Macaca fascicularis PSMA4 – Proteasome subunit alpha type-4

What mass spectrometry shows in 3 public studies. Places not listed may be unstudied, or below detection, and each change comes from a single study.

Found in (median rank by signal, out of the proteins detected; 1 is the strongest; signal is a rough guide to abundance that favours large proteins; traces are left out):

sperm | rank 410 of 1500 (1 study)
cerebral cortex | rank 1100 of 5300 (1 study)
spinal cord | rank 1300 of 5200 (1 study)

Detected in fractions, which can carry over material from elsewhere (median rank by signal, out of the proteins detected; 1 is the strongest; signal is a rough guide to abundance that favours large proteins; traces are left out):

cerebral cortex, synaptosomes | rank 820 of 7900 (1 study)